== Caenorhabditis elegans nuaf-3 NADH dehydrogenase [ubiquinone] 1 alpha subcomplex assembly factor 3 ==

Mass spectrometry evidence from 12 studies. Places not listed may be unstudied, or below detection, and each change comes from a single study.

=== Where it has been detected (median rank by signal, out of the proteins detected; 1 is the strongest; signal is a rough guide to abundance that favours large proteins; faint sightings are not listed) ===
* intestine — no. 1100 of 1800 (1 study)
* gonad — no. 1500 of 2700 (1 study)
* whole animal — no. 2500 of 5200 (2 studies, 2000 to 2900)
* whole organism — no. 2800 of 4500 (3 studies, 1200 to 3000)
* whole body — no. 3200 of 5100 (3 studies, 2700 to 3500)
* young adult — no. 3200 of 5200 (2 studies, 2600 to 3800)

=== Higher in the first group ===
* GCN1 mutant vs wild type, young, in polysome fraction of Caenorhabditis elegans: 1.9× (n=3)